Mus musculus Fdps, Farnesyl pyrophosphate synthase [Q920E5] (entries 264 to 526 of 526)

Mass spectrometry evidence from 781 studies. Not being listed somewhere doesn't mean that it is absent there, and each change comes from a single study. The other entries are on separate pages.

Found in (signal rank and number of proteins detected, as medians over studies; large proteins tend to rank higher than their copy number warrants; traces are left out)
* femur	no. 2500 of 6200 (1 study)
* intestinal crypts	no. 2100 of 4100 (1 study)
* pelvis	no. 2500 of 6100 (1 study)
* tendon	no. 2000 of 3600 (1 study)
* adipose tissue	no. 2700 of 6500 (1 study)
* round spermatids	no. 2600 of 6100 (2 studies, 2400 to 2800)
* hippocampal graft (Homo sapiens with Mus musculus)	no. 2900 of 7600 (1 study)
* gonadal white adipocytes	no. 3000 of 7600 (1 study)
* kidney	no. 2500 of 5500 (18 studies, middle half 2200 to 3300)
* NSC-34 cells	no. 2700 of 6300 (1 study)
* soleus muscle	no. 2400 of 4800 (5 studies, 1600 to 3200)
* heart left ventricle	no. 2300 of 4000 (2 studies, 1200 to 3300)
* microglia	no. 2700 of 5600 (8 studies, middle half 2000 to 2900)
* kidney glomerulus	no. 3400 of 8800 (1 study)
* blood basophils	no. 2200 of 3700 (1 study)
* full-grown oocytes	no. 2300 of 3800 (2 studies, 1800 to 2700)
* left ventricle	no. 2600 of 4800 (3 studies, 2600 to 2800)
* oocytes	no. 2200 of 3600 (5 studies, 970 to 3700)
* bone marrow pro/pre-B cells	no. 2400 of 4200 (1 study)
* bEnd.3 cells	no. 2700 of 5300 (2 studies, 2000 to 3400)
* glomeruli	no. 3700 of 9700 (1 study)
* cortical thymic epithelial cells	no. 2000 of 2900 (1 study)
* heart	no. 2600 of 4800 (13 studies, middle half 2200 to 3100)
* quadriceps muscle	no. 2200 of 3100 (3 studies, 1100 to 2400)
* 8-cell embryo	no. 2400 of 3900 (2 studies, 1300 to 3600)
* glomerular endothelial cells	no. 2500 of 4000 (1 study)
* right ventricle	no. 2800 of 4800 (2 studies, 2600 to 2900)
* thoracic aorta	no. 3600 of 7900 (1 study)
* liver-recruited macrophages	no. 2800 of 4600 (1 study)
* hepatoma cells	no. 3900 of 8600 (1 study)
* right atrium	no. 3100 of 5500 (2 studies, 2700 to 3500)
* left atrium	no. 3100 of 5300 (2 studies, 2700 to 3500)
* kidney tubules	no. 3500 of 6600 (1 study)
* spleen B cells	no. 3400 of 5900 (2 studies, 3100 to 3600)
* peritoneal macrophages	no. 4000 of 6800 (1 study)
* mammary xenograft tumor (Homo sapiens with Mus musculus)	no. 4700 of 8100 (1 study)
* B cells	no. 4200 of 6000 (3 studies, 1900 to 4400)

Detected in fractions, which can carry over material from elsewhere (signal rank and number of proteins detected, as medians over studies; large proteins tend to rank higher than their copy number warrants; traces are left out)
* MC38 cells, culture medium	no. 11 of 1800 (1 study)
* Renca cells, extracellular vesicles	no. 37 of 840 (1 study)
* cortical cultures, culture medium	no. 76 of 2500 (1 study)
* cortical cultures, culture medium (Mus musculus with Human alphaherpesvirus 1)	no. 79 of 2600 (1 study)
* 9091 pancreatic cancer cells, culture medium	no. 130 of 2700 (1 study)
* cancer-associated fibroblasts, culture medium	no. 180 of 3400 (1 study)
* RAW264.7 cells, culture medium	no. 79 of 680 (1 study)
* pancreatic cancer cells, culture medium	no. 160 of 2800 (1 study)
* bone marrow c-Kit+ cells, culture medium	no. 100 of 1000 (1 study)
* early differentiated embryonic stem cells, chromatin	no. 250 of 4200 (1 study)
* SCLC cells, extracellular vesicles	no. 200 of 2300 (1 study)
* liver, extracellular vesicles	no. 150 of 1400 (1 study)
* primary neurons, culture medium	no. 93 of 470 (1 study)
* bone marrow, cytoplasm	no. 380 of 7300 (1 study)
* iKras PDAC cells, OOPS organic phase	no. 240 of 2600 (1 study)
* 8661 pancreatic cancer cells, culture medium	no. 240 of 2600 (1 study)
* B16-F10 cells, extracellular vesicles	no. 180 of 1300 (1 study)
* MIN6 cells, culture medium	no. 170 of 1100 (1 study)
* liver, nuclear extract	no. 430 of 6500 (1 study)
* MH-S cells, extracellular vesicles	no. 350 of 4300 (1 study)
* epiblast stem cells, chromatin	no. 350 of 4000 (1 study)
* T-cell blasts, exosomes	no. 330 of 3500 (1 study)
* embryonic stem cells, nucleus	no. 380 of 4200 (1 study)
* liver, cytoplasm	no. 490 of 6600 (1 study)
* liver, post-nuclear supernatant	no. 380 of 3800 (1 study)
* embryonic fibroblasts, cytoplasm	no. 300 of 2000 (1 study)
* bone marrow neutrophils, neutrophil extracellular traps	no. 460 of 4600 (1 study)
* embryonic stem cells, cytosol	no. 390 of 3300 (1 study)
* C2C12 cells, cytoplasm	no. 580 of 6900 (1 study)
* C2C12 myotubes, culture medium	no. 270 of 1200 (1 study)
* frontal cortex, synaptosomes	no. 430 of 3000 (1 study)
* Tm1 cells, culture medium	no. 250 of 940 (1 study)
* T-cell blasts, T-cell immunological synaptosomes	no. 490 of 3300 (1 study)
* liver, membranes	no. 510 of 3500 (1 study)
* 4T1 cells, extracellular vesicles	no. 300 of 1100 (1 study)
* embryonic fibroblasts, culture medium	no. 440 of 2200 (2 studies, 210 to 670)
* cortical neurons, axons	no. 320 of 1100 (1 study)
* primary hepatocytes, culture medium	no. 510 of 2900 (1 study)
* brain microvessels, microvascular fragments	no. 930 of 9100 (1 study)
* bone marrow-derived macrophages, culture medium	no. 360 of 1200 (1 study)
* bone marrow neutrophils, neutrophil extracellular traps (Mus musculus with SFTS virus)	no. 670 of 4200 (1 study)
* primary hepatocytes, insoluble fraction	no. 480 of 2200 (1 study)
* brain, synaptic vesicles	no. 580 of 3100 (1 study)
* cortical neuron neurites, neurites	no. 700 of 4500 (1 study)
* small intestinal epithelial cells, cytosol	no. 740 of 4900 (1 study)
* embryonic stem cells, chromatin	no. 670 of 3500 (3 studies, 640 to 1500)
* primary myoblasts, cytoplasm	no. 720 of 3800 (1 study)
* intestinal organoids, mitochondria	no. 610 of 2700 (1 study)
* cerebral cortex, cytosol	no. 1100 of 8200 (1 study)
* mesothelial cells, cytosol	no. 820 of 4200 (1 study)
* hippocampus, cytosol	no. 1100 of 7800 (1 study)
* iKras PDAC cells, RNA-bound proteins (OOPS interface)	no. 620 of 2200 (1 study)
* hepatic stellate cells, cytosol	no. 740 of 3100 (1 study)
* cortical neuron soma, soma	no. 1100 of 5800 (1 study)
* lung, nuclear extract	no. 1200 of 7400 (1 study)
* astrocytes, culture medium	no. 860 of 3400 (1 study)
* bone marrow, membranes	no. 1400 of 8500 (1 study)
* gonadal white adipocytes, culture medium	no. 1300 of 6900 (1 study)
* E0771 LM2 cells, plasma membrane	no. 920 of 3300 (1 study)
* brain, synaptoneurosomes	no. 1100 of 4300 (1 study)
* brown adipocytes, mitochondria	no. 940 of 3200 (1 study)
* pancreas, soluble fraction	no. 1100 of 4000 (1 study)
* hippocampus, synaptosomes	no. 1300 of 4800 (1 study)
* stem cells, chromatin	no. 1200 of 4300 (1 study)
* cerebral cortex, synaptoneurosomes	no. 1800 of 8600 (1 study)
* cerebral cortex, synaptosomes	no. 1600 of 6400 (2 studies, 1200 to 1900)
* striatum, synaptosomes	no. 2100 of 7800 (1 study)

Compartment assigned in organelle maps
* cytoplasm	liver
* cytosol	RAW264.7 cells

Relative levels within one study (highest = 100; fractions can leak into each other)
* liver 100, brain 17, kidney 13
* thymus 100, lung 45, spleen 28
* blastocyst 100, morula 69, 4-cell embryo 50, 8-cell embryo 49, down to late 1-cell embryo 40
* BV-2 cells 100, cultured microglia 35, microglia 3
* liver 100, brain 19, kidney 15
* liver 100, small intestine 46, large intestine 33, stomach 26, down to kidney 7
* sciatic nerve 100, dorsal root ganglion 72, paw skin 40, dorsal spinal cord 35
* fractions of neural stem cells: cytosol 100, whole 48, nucleus 5
* fractions of 4T1 cells: 2800 g pellet 100, large extracellular vesicles 91, motile vesicles 79, blebbisomes 41, down to small extracellular vesicles 26

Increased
* low-quality vs standard-quality feeder layer, medium at 16 h, in conditioned medium of lethally irradiated mouse 3T3-J2 fibroblast feeder cells: 6.9-fold (n=3)
* day 17 vs day 11, in amniotic fluid of mouse fetuses: 7.2-fold (n=3)
* LPS + IL-4 stimulation vs naive, in primary B cells from mouse lymph nodes, activated in culture: 37-fold (n=3)
* activated vs naive, in primary B cells from mouse lymph nodes: 6-fold (n=3)
* LPS and IL-4 (24 h) vs naive, in CD19+ B cells sorted from lymph nodes of adult C57BL/6 mice: 7.1-fold (n=3)
* TLR9 ligand added vs none, in wild-type B cells stimulated with anti-IgM and anti-CD40, in splenic CD23+ B cells from mice, purified and stimulated in vitro: 1.8-fold (n=4)
* TLR9 ligand added vs none, in Rock1 knockout B cells stimulated with anti-IgM and anti-CD40, in splenic CD23+ B cells from mice, purified and stimulated in vitro: 1.7-fold (n=4)
* anti-CD40 (40 h) vs naive, in B cells purified from lymph nodes of adult C57BL/6 mice: 2.8-fold (n=3)
* anti-CD40 + IL-4 (40 h) vs naive, in B cells purified from lymph nodes of adult C57BL/6 mice: 6.9-fold (n=3)
* anti-IgM (40 h) vs naive, in B cells purified from lymph nodes of adult C57BL/6 mice: 4.1-fold (n=3)
* anti-IgM + anti-CD40 (40 h) vs naive, in B cells purified from lymph nodes of adult C57BL/6 mice: 7.2-fold (n=3); this study has 2 more such comparisons
* blastocyst vs full-grown oocyte, in blastocysts from C57BL/6J female x PWK/PhJ male mice, cultured in vitro from 8-cell embryos vs full-grown oocytes of C57BL/6J female mice: 2.5-fold (n=2)
* leukemia with heterozygous mutant IL7R vs control pro/pre-B cells, in sorted CD45-intermediate B220-intermediate IgM-negative pro- and pre-B cell precursors from bone marrow of mice: 1.7-fold (n=3)
* leukemia with homozygous mutant IL7R vs control pro/pre-B cells, in sorted CD45-intermediate B220-intermediate IgM-negative pro- and pre-B cell precursors from bone marrow of mice: 1.8-fold (n=3)
* amyloid plaques of APPPS1-21 mice vs regions of non-transgenic littermates, in laser-microdissected brain tissue regions of mice: 2.4-fold (n=6)
* tissue adjacent to plaques in APPPS1-21 mice vs regions of non-transgenic littermates, in laser-microdissected brain tissue regions of mice: 2.2-fold (n=6)
* 24 h starvation vs untreated, in cultured Kras-driven mouse cancer cells (PMXS vector control line): 1.3-fold (n=3)
* CD3/CD28 stimulation for 48 h vs not stimulated, Foxk1 knockout, in CD8+ T cells from wild-type mice: 6.5-fold (n=4)
* Pex2 knockout vs control, in cerebral cortex of 10-day-old mice: 1.7-fold (n=5)
* Hpb infection (day 14) vs naive, in control mice, in duodenum of adult MCPT5WT x ST2f/f littermate control mice: 1.5-fold (n=4)
* Hpb infection (day 14) vs naive, in mast cell ST2 cKO mice, in duodenum of adult MCPT5Cre x ST2f/f mast cell ST2 conditional knockout mice: 1.7-fold (n=4)
* 48 h of epiblast-like cell induction vs untreated, in mouse embryonic stem cells (E14TG2a) differentiated towards epiblast-like cells: 1.7-fold (n=4)
* 72 h of epiblast-like cell induction vs untreated, in mouse embryonic stem cells (E14TG2a) differentiated towards epiblast-like cells: 2.6-fold (n=4)
* 2i + LIF medium vs serum + LIF medium, in chromatin purified by SPACE from 46C mouse embryonic stem cells: 1.6-fold (n=2)
* epiblast-like cells (48 h differentiation) vs naive embryonic stem cells, both wild type, in epiblast-like cells differentiated for 48 h from mouse J1 embryonic stem cells vs naive mouse J1 embryonic stem cells cultured in 2i/LIF: 2.1-fold (n=3)
* 48 h vs 0 h, in mouse embryonic stem cell-derived gastruloids: 1.6-fold (n=3)
* CCDC134 knockout vs control sgRen, in Hoxb8-immortalized myeloid progenitors from C57BL/6 mice differentiated into macrophages in culture: 1.5-fold (n=4)
* day 4 neutrophils vs day 0 progenitors, control cells, in neutrophils differentiated from mouse Hoxb8 cells for 4 days vs mouse Hoxb8 cell-derived progenitors, before differentiation: 1.9-fold (n=3)
* DEN-induced tumor vs nontumor tissue of DEN-treated mice, in mitochondria isolated from liver of adult C3H/HeJ mice: 2.1-fold (n=9)
* Apc/Smad4 intestinal cancer cachexia vs wild-type littermates, females, in liver of C57BL/6N-background mice: 1.9-fold (n=2)
* Apc/Smad4 intestinal cancer cachexia vs wild-type littermates, males, in liver of C57BL/6N-background mice: 2.6-fold (n=2)
* SEKI melanoma xenograft cachexia vs tumour-free controls, females, in liver of BALB/c nude mice: 2.1-fold (n=2)
* SEKI melanoma xenograft cachexia vs tumour-free controls, males, in liver of BALB/c nude mice: 2-fold (n=2)
* Coasy ASO vs control ASO, both on CDAHFD, in liver of mice: 1.9-fold (n=6)
* NRF1 knockout vs control, in liver of adult C57BL/6 mice: 3-fold (n=12)
* IMT vs vehicle, both on a chow diet, in ultrapure mitochondria isolated from liver of adult male C57BL/6N mice on a chow diet: 1.6-fold (n=3)
* IMT vs vehicle, both on a high-fat diet, in ultrapure mitochondria isolated from liver of adult male C57BL/6N mice on a high-fat diet: 2.6-fold (n=3)
* 4 weeks vs 1 week of age, in liver of C57BL/6J mice: 4-fold (n=10)
* hepatocyte Tsc1 knockout vs wild type, in livers of adult female mice after 24 h fasting: 1.8-fold (n=4)
* polypharmacy vs untreated control, in liver of aged male C57BL/6J mice: 2.2-fold (n=8)
* 30 °C vs 22 °C housing, both on fast food-mimicking diet for 16 weeks, in liver of adult male mice: 3.5-fold (n=7)
* APP NL-G-F knock-in vs wild type, 6 months old, in CD11b-positive microglia isolated from cerebrum of mice: 1.8-fold (n=3)
* APP NL-G-F knock-in vs wild type, 12 months old, in CD11b-positive microglia isolated from cerebrum of mice: 2.9-fold (n=3)
* lean-mouse adipocyte EVs (ultracentrifugation) vs vehicle, in SILAC heavy-labelled mouse MIN6 insulinoma cells: 1.5-fold (n=4)
* obese-mouse adipocyte EVs (ultracentrifugation) vs vehicle, in SILAC heavy-labelled mouse MIN6 insulinoma cells: 1.6-fold (n=4)
* 4F mini-oocytes (day 21) vs in vivo fully grown oocytes, in oocyte-like cells (mini-oocytes) induced in culture from mouse embryonic stem cells vs fully grown oocytes collected from ovaries of mice: 5.5-fold (n=3)
* 8F mini-oocytes (day 21) vs in vivo fully grown oocytes, in oocyte-like cells (mini-oocytes) induced in culture from mouse embryonic stem cells vs fully grown oocytes collected from ovaries of mice: 4.5-fold (n=3)
* monocytic MDSC vs TAM, in purified monocytic myeloid-derived suppressor cells differentiated ex vivo from bone marrow of C57BL/6 mice vs ex vivo differentiated bone marrow-derived myeloid cells of C57BL/6 mice cultured in B16F0-MCSF conditioned medium: 3.7-fold (n=3)
* RNF185 shRNA knockdown vs empty pLKO vector control, in mouse prostate cancer MPC3 cells: 1.7-fold (n=3)
* 24 h activation with anti-CD3/CD28 vs resting, young mice, in naive CD4+ T cells purified from spleens of mice: 2.5-fold (n=3)
* P0 vs E17, in neocortex lysate of CD-1 mice: 1.6-fold (n=3)
* Erk1 R84S vs wild-type Erk1, day 3, in NIH3T3 mouse fibroblast stable clones expressing human Erk1: 1.5-fold (n=3)
* postnatal day 5 vs day 2, in oocytes isolated from mouse ovaries: 4-fold (n=6)
* beta-cell Vps41 knockout vs floxed control, in pancreatic islets of female mice: 2.1-fold (n=3)
* overfeeding-induced obesity vs ad libitum obesity, in conditioned medium from ex vivo cultured perigonadal adipose tissue of adult male C57BL/6J mice: 2.8-fold (n=5)
* Maea conditional knockout vs wild type, in sorted blood reticulocytes of mice: 1.7-fold (n=3)
* Ube2h conditional knockout vs wild type, in sorted blood reticulocytes of mice: 1.8-fold (n=3)
* Ube2h conditional knockout (Vav1-Cre) vs wild type, in sorted blood reticulocytes of mice: 1.9-fold (n=3)
* Maea conditional knockout (Vav1-Cre) vs wild type, in sorted blood reticulocytes of mice: 2.4-fold (n=2)
* Pkp2 conditional knockout vs control, in right ventricle of mice: 1.4-fold (n=5)
* round spermatids vs late diplotene spermatocytes, in sorted male germ cells from mouse testis: 1.8-fold (n=3)
* fluvastatin pre-treatment vs none, both LPS + IL-4 in normal medium, in splenic B cells from adult C57BL/6J mice: 2-fold (n=4)
* cholesterol-free vs normal medium, both LPS + IL-4, in splenic B cells from adult C57BL/6J mice: 1.6-fold (n=4)
* activated (CD11a-positive) vs control (CD11a-negative) CD4+ T cells, in P2rx7 knockout mice, in flow-sorted splenic CD4+ T cells from Plasmodium chabaudi-infected mice at day 6 of infection: 2.8-fold (n=3)
* cold (5 °C) vs thermoneutral (30 °C), 3 weeks, in subcutaneous white adipose tissue of male C57BL/6J mice: 2.8-fold (n=5)
* NHWD870 (4 mg/kg, 3 weeks) vs untreated, in testis of six-week-old male C57 mice: 1.3-fold (n=3)
* 5% protein vs 20% protein diet, both high-carbohydrate, wild type, in white adipose tissue of mice: 2.1-fold (n=4)

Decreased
* Lactobacillus reuteri lysate vs untreated, day 8 of differentiation, in 3T3-L1 adipocytes differentiated in culture: 1.8-fold (n=4)
* trametinib plus nintedanib (7 days) vs untreated, in secreted proteins in concentrated culture supernatant of mouse 9091 pancreatic cancer cells: 2-fold (n=3)
* Eif4a1 knockout vs wild type, in splenic B cells from Cd23-cre mice activated for 24 h on CD40L-expressing feeder cells with IL-4: 2.4-fold (n=3)
* high-fat diet vs normal chow diet, in aorta arch of adult male Ldlr-/- mice: 2.8-fold (n=5)
* 4 weeks vs 1 week of age, in brain of C57BL/6J mice: 2.6-fold (n=9)
* 3 months vs 1 month old, wild type, in crude synaptic vesicle fraction from brains of mice: 1.8-fold (n=3)
* 10 months vs 1 month old, wild type, in crude synaptic vesicle fraction from brains of mice: 1.8-fold (n=3)
* high-fat diet vs normal chow diet, in interscapular brown adipose tissue of mice: 1.4-fold (n=4)
* Emc3 knockout vs floxed control, in brown adipose tissue of mice: 3.4-fold (n=3)
* CD3/CD28 activation for 24 h vs non-stimulated, empty vector, in primary CD4+ T cells from mice transduced with an empty vector: 2.1-fold (n=4)
* CD3/CD28 activation for 48 h vs non-stimulated, empty vector, in primary CD4+ T cells from mice transduced with an empty vector: 2.2-fold (n=4)
* lysolecithin lesion at 14 dpi vs no injection, in corpus callosum of mice: 1.6-fold (n=5)
* Beng50 vs untreated, wild-type cells, in cultured mouse cells with wild-type ZNG1: 2-fold (n=4)
* ZNG1 mutant vs wild type, both with Beng50, in cultured mouse cells with mutant ZNG1 vs cultured mouse cells with wild-type ZNG1: 1.6-fold (n=4)
* Usp30 knockout vs wild type, IL-2 maintained, in in vitro activated cytotoxic T lymphocytes from mouse, maintained in IL-2: 1.9-fold (n=4)
* Usp30 knockout vs wild type, both restimulated with anti-CD3 for 4.5 h, in in vitro activated cytotoxic T lymphocytes from mouse, maintained in IL-2: 1.9-fold (n=4)
* Usp30 knockout vs wild type, both restimulated with anti-CD3 for 4.5 h plus cycloheximide, in in vitro activated cytotoxic T lymphocytes from mouse, maintained in IL-2: 1.8-fold (n=4)
* CYLD-deficient vs wild-type, day 3 of reprogramming, in mouse embryonic fibroblasts and early iPSC colonies during reprogramming with Yamanaka factors: 3.1-fold (n=3)
* CYLD-deficient vs wild-type, day 4 of reprogramming, in mouse embryonic fibroblasts and early iPSC colonies during reprogramming with Yamanaka factors: 3.6-fold (n=3)
* Dmxl1 and Dmxl2 double knockout vs control sgRNA, in conditioned Opti-MEM medium (secretome) of doxycycline-induced Cas9 mouse embryonic fibroblasts: 2-fold (n=5)
* CLPP siRNA vs non-targeting control siRNA, in mouse embryonic fibroblasts: 1.7-fold (n=4)
* 2iL to serum/LIF for 1 day vs 2iL, in mouse E14Tg2a embryonic stem cells: 1.9-fold (n=3)
* Elp3 knockout vs control, both DMSO, in mouse EPP2 pancreatic cancer cells with doxycycline-induced Cas9: 2-fold (n=5)
* Ctu1 knockout vs control, both with 50 nM rapamycin, in mouse EPP2 pancreatic cancer cells with doxycycline-induced Cas9: 2.1-fold (n=5)
* Elp3 knockout vs control, both with 50 nM rapamycin, in mouse EPP2 pancreatic cancer cells with doxycycline-induced Cas9: 2.6-fold (n=5)
* COX10 knockout vs wild type, in gastrocnemius muscle of adult male mice: 1.9-fold (n=3)
* CDAHFD vs regular chow, in liver of mice: 2.2-fold (n=6)
* 2% cholesterol vs none, both Coasy ASO on CDAHFD, in liver of mice: 8-fold (n=6)
* MYC-driven hepatocellular carcinoma (MYC on) vs normal liver (MYC off), in liver of LAP-tTA/tetO-MYC mice: 1.6-fold (n=9)
* advanced NASH (fibrotic) vs normal, in liver of mice: 2.6-fold (n=8)
* deprescribed polypharmacy vs continued polypharmacy, in liver of aged male C57BL/6J mice: 3.1-fold (n=8)
* high-fat diet vs regular chow diet, 3 months, in liver of Ldlr-deficient mice: 2.5-fold (n=6)
* high-fat diet vs regular chow diet, 6 months, in liver of Ldlr-deficient mice: 2.7-fold (n=6)
* arachidonic acid-rich ARASCO oil diet vs standard HFFC diet, in Faah S268D knock-in mice, in liver of adult mice fed a high-fat, high-fructose, high-cholesterol (HFFC) diet: 1.7-fold (n=7)
* long-acting glucagon analogue vs vehicle, chow diet, in liver of mice: 2.4-fold (n=4)
* ACE2 knockout vs wild type, in liver of adult mice: 1.4-fold (n=4)
* partial hepatectomy vs control, in liver of mice: 1.9-fold (n=7)
* fast food-mimicking diet vs low-fat diet, both housed at 22 °C for 24 weeks, in liver of adult female mice: 2.3-fold (n=6)
* fast food-mimicking diet vs low-fat diet, both at 22 °C for 16 weeks, in liver of adult male mice: 1.6-fold (n=6)
* high-fat diet vs normal chow diet, in liver of mice: 2.2-fold (n=8)
* 32 °C vs 37 °C, both in 350 mOsm/l medium, in quiescent primary lung fibroblasts from mice, grown to confluence in culture: 1.5-fold (n=2)
* low arginine vs normal arginine medium, both with DMSO, in mouse MBEC4 brain microvascular endothelial cells: 1.6-fold (n=3)
* day 21 vs day 7 of osteogenic differentiation, in matrix vesicles isolated from extracellular matrix of MC3T3-E1 mouse osteoblast cultures: 1.5-fold (n=3)
* tirapazamine-resistant subline (kept in 5 µM tirapazamine) vs parental line, in mouse MH22a hepatoma cells: 2.8-fold (n=3)
* cycloheximide vs control, in mouse NIH/3T3 fibroblasts: 2.7-fold (n=4)
* beta-cell Atg7 knockout vs littermate control, in islets of Langerhans from young adult mice: 1.5-fold (n=3)
* 14-week-old vs 4-week-old females, in sciatic nerve of C57BL/6J mice: 1.7-fold (n=3)
* spared nerve injury vs sham surgery, 14 days after, in sciatic nerve of 4-week-old female mice: 1.7-fold (n=5)
* spared nerve injury vs sham surgery, 14 days after, in sciatic nerve of 4-week-old male mice: 1.7-fold (n=6)
* old vs young, in back skin of mice: 1.4-fold (n=4)
* cligosiban vs vehicle gel, both with imiquimod, in back skin of adult mice: 1.6-fold (n=6)
* zygotene vs leptotene spermatocytes, in sorted male germ cells from mouse testis: 1.9-fold (n=3)
* hypoxia vs normoxia, wild type, in murine T cells: 1.9-fold (n=4)

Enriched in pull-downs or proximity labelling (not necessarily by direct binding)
* TurboID-expressing cells vs untransduced cells, both with biotin and PBS, in streptavidin pull-downs of biotinylated proteins from BV-2 mouse microglia expressing TurboID alone vs streptavidin pull-downs of biotinylated proteins from untransduced BV-2 mouse microglia: 3.6-fold (n=3)
* TET1 pull-down from wild-type cells vs Tet1 knockout cells, in anti-TET1 ChIP-MS pull-downs from mouse embryonic stem cells grown in serum plus LIF: 2.2-fold (n=3)
* APEX2-CCNF biotinylation with biotin-phenol vs without biotin-phenol, in streptavidin pull-downs from mouse N2a cells stably expressing myc-APEX2-CCNF: 2.8-fold (n=3)

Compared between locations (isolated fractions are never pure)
* MoVes vs small EVs, in extracellular vesicles from mouse 4T1 breast cancer cells: 3.3-fold higher (n=3)
* brain capillary fraction vs whole brain lysate, in Mus musculus: 6.8-fold lower (n=4)
* isolated brain endothelial cells vs full brain tissue, in Mus musculus: 1.8-fold lower (n=4)
* distal vs proximal colon epithelium, in Mus musculus: 1.5-fold higher (n=4)
* dorsal spinal cord vs dorsal root ganglia, in Mus musculus: 2-fold lower (n=6)
* kidney vs liver, ZT4, in Mus musculus nuclear extract: 15-fold lower (n=3)
* kidney vs liver, ZT7, in Mus musculus nuclear extract: 13-fold lower (n=3)
* kidney vs liver, ZT10, in Mus musculus nuclear extract: 35-fold lower (n=3)
* liver vs brain, in Mus musculus: 6-fold higher (n=2)
* pericentric heterochromatin vs whole nuclei, liver, in Mus musculus liver: 53-fold lower (n=3)
* liver vs brain, in Mus musculus: 5.1-fold higher (n=2)
* lung vs liver, in Mus musculus membranes: quantified only in Liver untreated (n=3)
* lung vs liver, ZT7, in Mus musculus nuclear extract: 3.1-fold lower (n=3)
* lung vs liver, ZT10, in Mus musculus nuclear extract: 15-fold lower (n=3)
* nucleus vs whole cell input, in mouse neural stem cells: 9.7-fold lower (n=4)
* nucleus vs cytosol, in mouse neural stem cells: 21-fold lower (n=4)
* sorted mast cells vs total peritoneal exudate cells, in Mus musculus: 1.6-fold higher (n=6)
* pDC vs cDC1, in Mus musculus: 2-fold higher (n=4)
* pDC vs cDC2, in Mus musculus: 3.5-fold higher (n=4)
* podocytes vs endothelial cells, in Mus musculus: 2.4-fold lower (n=5)
* epithelial cell-enriched fraction vs whole jejunum tissue, in Mus musculus: 1.8-fold lower (n=9)
* exosomes vs parental cell lysate, in Mus musculus T-cell blasts: 6.4-fold lower (n=3)
* exosomes vs parental cell lysate, in Mus musculus T-cell blasts: 1.6-fold higher (n=3)
* tendon vs muscle-tendon junction, in soleus muscle of mice, dissected into parts: 2.3-fold higher (n=4)
* thymus vs spleen, in Mus musculus: 3.1-fold higher (n=3)